## Arabidopsis thaliana F27H5_130 – Palmitoyl-protein thioesterase 1

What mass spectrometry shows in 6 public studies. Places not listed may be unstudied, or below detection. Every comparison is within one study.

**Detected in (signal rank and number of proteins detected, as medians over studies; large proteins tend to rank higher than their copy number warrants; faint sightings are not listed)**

* seed — no. 810 of 4600 (2 studies, 730 to 880)
* seedling — no. 3100 of 6800 (1 study)

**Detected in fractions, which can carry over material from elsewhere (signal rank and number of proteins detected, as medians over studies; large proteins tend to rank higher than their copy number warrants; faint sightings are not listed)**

* seed, monosomes — no. 1500 of 6300 (1 study)
* cell suspension culture, soluble fraction — no. 1500 of 6000 (1 study)
* seed, polysomes — no. 1500 of 5300 (1 study)

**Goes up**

* Cvi-0 vs Col-0, imbibed seeds, monosomal fraction — seeds of Arabidopsis thaliana accession Cvi-0 vs seeds of Arabidopsis thaliana accession Col-0 — 3-fold (n=3)
* lincomycin vs untreated, in Col-0 — 6-day-old Arabidopsis thaliana Col-0 seedlings — 1.7-fold (n=3)

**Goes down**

* 48 h vs 26 h after imbibition — seeds of Arabidopsis thaliana Col-0 — 1.8-fold (n=3)
* 72 h vs 48 h after imbibition — seeds of Arabidopsis thaliana Col-0 — 2.7-fold (n=3)
* imbibed (48 h) vs after-ripened seeds, monosomal fraction — seeds of Arabidopsis thaliana accession Col-0 — 3.1-fold (n=3)